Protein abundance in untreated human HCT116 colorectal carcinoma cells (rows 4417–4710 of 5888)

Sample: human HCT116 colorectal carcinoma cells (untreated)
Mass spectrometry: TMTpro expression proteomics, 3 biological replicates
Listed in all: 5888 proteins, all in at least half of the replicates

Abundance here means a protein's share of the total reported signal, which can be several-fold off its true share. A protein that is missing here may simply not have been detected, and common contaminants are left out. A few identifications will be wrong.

EP400: 8.6 ppm; ODF2: 8.6 ppm; CHPF: 8.6 ppm; FPGS: 8.6 ppm; AKR1C2: 8.6 ppm; MLKL: 8.6 ppm; ISG20L2: 8.6 ppm; GET4: 8.6 ppm; RAVER2: 8.6 ppm; TTC5: 8.6 ppm; TCF3: 8.5 ppm; MTX2: 8.5 ppm; NF2: 8.5 ppm; MTIF2: 8.5 ppm; ACOT8: 8.5 ppm; MAP1S: 8.5 ppm; MTRR: 8.5 ppm; NISCH: 8.5 ppm; HTD2: 8.5 ppm; DENND4C: 8.5 ppm; VHL: 8.5 ppm.
DCP1B: 8.5 ppm; MACIR: 8.5 ppm; SEC24B: 8.5 ppm; RPAP1: 8.5 ppm; AP5Z1: 8.4 ppm; RNF111: 8.4 ppm; ATP11C: 8.4 ppm; VRK2: 8.4 ppm; MBOAT7: 8.4 ppm; HSPA1L: 8.4 ppm; CDC42EP1: 8.4 ppm; TSEN54: 8.4 ppm; MTERF4: 8.4 ppm; RBM45: 8.4 ppm; IPO13: 8.3 ppm; UBE3C: 8.3 ppm; GNG12: 8.3 ppm; CNNM3: 8.3 ppm; SLC38A10: 8.3 ppm; NFATC2IP: 8.3 ppm; ABR: 8.3 ppm.
INCENP: 8.2 ppm; NAAA: 8.2 ppm; KIF1C: 8.2 ppm; DHCR24: 8.2 ppm; EIF2AK4: 8.2 ppm; APPL2: 8.2 ppm; STBD1: 8.2 ppm; TDP1: 8.2 ppm; LZTS2: 8.1 ppm; TIMM23: 8.1 ppm; ADAM10: 8.1 ppm; MORC2: 8.1 ppm; ANKLE2: 8.1 ppm; BRAT1: 8.1 ppm; POLE4: 8.1 ppm; COQ5: 8.1 ppm; STX5: 8.1 ppm; ABAT: 8.1 ppm; RAD54L2: 8.1 ppm; TRIM59: 8.1 ppm; UTP25: 8 ppm.
ZFP1: 8 ppm; RAPGEF6: 8 ppm; VEZT: 8 ppm; MINK1: 8 ppm; EXOC5: 8 ppm; CACUL1: 8 ppm; ANKRD52: 8 ppm; RABGEF1: 8 ppm; PEAK1: 8 ppm; LAS1L: 8 ppm; MZT2B: 8 ppm; HRAS: 8 ppm; STK11: 7.9 ppm; TMT1B: 7.9 ppm; FCHO2: 7.9 ppm; FEM1B: 7.9 ppm; AP1AR: 7.9 ppm; MT1H: 7.9 ppm; UBR2: 7.9 ppm; YAE1: 7.9 ppm; COASY: 7.8 ppm.
TAF12: 7.8 ppm; POLG: 7.8 ppm; VPS45: 7.8 ppm; TSPO: 7.8 ppm; MON2: 7.8 ppm; CTU1: 7.8 ppm; DNAJC1: 7.8 ppm; GINS2: 7.8 ppm; MRPL55: 7.7 ppm; ZBTB10: 7.7 ppm; CLSTN1: 7.7 ppm; ECT2: 7.7 ppm; NEDD4: 7.7 ppm; PNKP: 7.7 ppm; CANT1: 7.7 ppm; RBMS1: 7.7 ppm; PALS1: 7.7 ppm; SEC62: 7.7 ppm; ZRANB1: 7.7 ppm; IRF3: 7.6 ppm; TMX3: 7.6 ppm.
OSBP2: 7.6 ppm; TRAM1: 7.6 ppm; CMC2: 7.6 ppm; SLC30A1: 7.6 ppm; NAGLU: 7.6 ppm; TBC1D5: 7.6 ppm; SRGAP1: 7.6 ppm; HAUS8: 7.6 ppm; SSBP3: 7.6 ppm; MANBA: 7.5 ppm; ATP1A3: 7.5 ppm; WDR13: 7.5 ppm; PCBP3: 7.5 ppm; FKBP7: 7.5 ppm; CBR4: 7.5 ppm; NUMB: 7.5 ppm; CASP4: 7.5 ppm; PPIC: 7.5 ppm; SLC25A22: 7.5 ppm; NCEH1: 7.5 ppm; KANK2: 7.5 ppm.
MRPS14: 7.5 ppm; STAU2: 7.5 ppm; UNK: 7.5 ppm; AGAP2: 7.5 ppm; JPH1: 7.5 ppm; FAM177A1: 7.4 ppm; PAK6: 7.4 ppm; AKAP10: 7.4 ppm; PDPK1: 7.4 ppm; NCAPD3: 7.4 ppm; BCL2L1: 7.4 ppm; CAPN7: 7.4 ppm; TEX10: 7.3 ppm; UMAD1: 7.3 ppm; AGFG2: 7.3 ppm; ZNF592: 7.3 ppm; CENPC: 7.3 ppm; TBC1D1: 7.3 ppm; BOD1: 7.3 ppm; VMP1: 7.3 ppm; L2HGDH: 7.3 ppm.
CAMSAP3: 7.3 ppm; SLC16A7: 7.2 ppm; DUSP9: 7.2 ppm; NAV1: 7.2 ppm; RNF34: 7.2 ppm; CLP1: 7.2 ppm; SRCAP: 7.2 ppm; NOTCH1: 7.2 ppm; BICD1: 7.2 ppm; CEMIP2: 7.2 ppm; IMP3: 7.2 ppm; WASHC4: 7.2 ppm; INTS12: 7.1 ppm; TRA2A: 7.1 ppm; GPATCH2: 7.1 ppm; GTF3A: 7.1 ppm; CCM2: 7.1 ppm; PARG: 7.1 ppm; CDK5RAP1: 7.1 ppm; PRR14L: 7.1 ppm; CNOT11: 7.1 ppm.
ARB2A: 7.1 ppm; LTO1: 7.1 ppm; ATRIP: 7.1 ppm; FNTB: 7.1 ppm; COPS9: 7.1 ppm; ANKRD13A: 7 ppm; GLE1: 7 ppm; ACTR6: 7 ppm; ABCD3: 7 ppm; GPN2: 7 ppm; CYC1: 7 ppm; RPS6KA4: 7 ppm; PRKAG1: 7 ppm; ZC3H3: 7 ppm; MTA3: 7 ppm; SPRY4: 7 ppm; OARD1: 7 ppm; DCAF15: 7 ppm; FANCD2: 7 ppm; BPGM: 7 ppm; SYT1: 6.9 ppm.
RHPN2: 6.9 ppm; ERVMER34-1: 6.9 ppm; GOLT1B: 6.9 ppm; MRPL10: 6.9 ppm; KLF16: 6.9 ppm; POLR3D: 6.9 ppm; PDCD4: 6.9 ppm; C19orf25: 6.9 ppm; VPS13C: 6.9 ppm; RPS19BP1: 6.9 ppm; BET1: 6.9 ppm; PTPRA: 6.9 ppm; KNTC1: 6.9 ppm; EARS2: 6.9 ppm; KIAA1191: 6.9 ppm; TMEM9B: 6.8 ppm; GDAP2: 6.8 ppm; BRMS1: 6.8 ppm; PTTG1: 6.8 ppm; MRPS16: 6.8 ppm; PIAS2: 6.8 ppm.
CD55: 6.8 ppm; LRP8: 6.8 ppm; WWP1: 6.8 ppm; KANSL2: 6.8 ppm; PLAU: 6.8 ppm; SKI: 6.8 ppm; TMEM245: 6.8 ppm; AMZ2: 6.8 ppm; KIF3A: 6.8 ppm; NAV3: 6.8 ppm; ZCCHC2: 6.8 ppm; RALGAPB: 6.7 ppm; TRIM27: 6.7 ppm; NSMCE2: 6.7 ppm; SRSF10: 6.7 ppm; ALKBH8: 6.7 ppm; STX6: 6.7 ppm; ETFDH: 6.7 ppm; MCM10: 6.6 ppm; URB1: 6.6 ppm; BRPF3: 6.6 ppm.
RFFL: 6.6 ppm; HOOK2: 6.6 ppm; POLR3E: 6.6 ppm; FBXO11: 6.6 ppm; NCOA4: 6.6 ppm; CACHD1: 6.6 ppm; ATP6V0A1: 6.6 ppm; RWDD4: 6.6 ppm; DYNLT3: 6.6 ppm; PRPF18: 6.6 ppm; STT3A: 6.5 ppm; ID2: 6.5 ppm; C7orf25: 6.5 ppm; IFI35: 6.5 ppm; MMACHC: 6.5 ppm; NPEPL1: 6.5 ppm; FLT1: 6.5 ppm; SSR1: 6.5 ppm; NSL1: 6.5 ppm; VPS33A: 6.5 ppm; POLL: 6.4 ppm.
INPP5K: 6.4 ppm; GPX8: 6.4 ppm; ARID1B: 6.4 ppm; DHCR7: 6.4 ppm; STXBP3: 6.4 ppm; COL18A1: 6.4 ppm; TTPAL: 6.4 ppm; HMG20A: 6.4 ppm; KNOP1: 6.4 ppm; HAX1: 6.4 ppm; MAZ: 6.4 ppm; MID1IP1: 6.4 ppm; HACL1: 6.3 ppm; NT5C3B: 6.3 ppm; DIAPH2: 6.3 ppm; C1D: 6.3 ppm; SEC14L4: 6.3 ppm; CNTNAP3B: 6.3 ppm; AMBRA1: 6.3 ppm; SINHCAF: 6.3 ppm; RMDN3: 6.3 ppm.
FBXO28: 6.3 ppm; HMGA2: 6.3 ppm; EHBP1: 6.3 ppm; PPIL2: 6.2 ppm; RHOJ: 6.2 ppm; TAP1: 6.2 ppm; VPS72: 6.2 ppm; NCK2: 6.2 ppm; MARVELD2: 6.2 ppm; RCC1L: 6.2 ppm; SURF4: 6.2 ppm; CMSS1: 6.2 ppm; ARHGAP4: 6.2 ppm; NET1: 6.2 ppm; SHQ1: 6.1 ppm; HSD17B11: 6.1 ppm; EEF1AKMT1: 6.1 ppm; TAF6: 6.1 ppm; RNF14: 6.1 ppm; DHX35: 6.1 ppm; PET117: 6.1 ppm.